Aats-thr – Threonyl-tRNA synthetase in Drosophila melanogaster

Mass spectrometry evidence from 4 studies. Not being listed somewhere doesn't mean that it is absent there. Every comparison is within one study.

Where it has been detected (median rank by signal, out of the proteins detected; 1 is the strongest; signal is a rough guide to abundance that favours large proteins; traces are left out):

* S2R+ cells — rank 190 of 4200 (1 study)
* midgut — rank 330 of 2400 (1 study)
* whole body — rank 400 of 3100 (1 study)

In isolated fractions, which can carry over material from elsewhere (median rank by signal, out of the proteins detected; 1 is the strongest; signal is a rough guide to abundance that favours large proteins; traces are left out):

* L2-4 cells, cytoplasm — rank 190 of 3300 (1 study)
* L2-4 cells, membranes — rank 270 of 3900 (1 study)
* L2-4 cells, soluble nuclear extract — rank 310 of 3800 (1 study)
* L2-4 cells, chromatin — rank 390 of 3400 (1 study)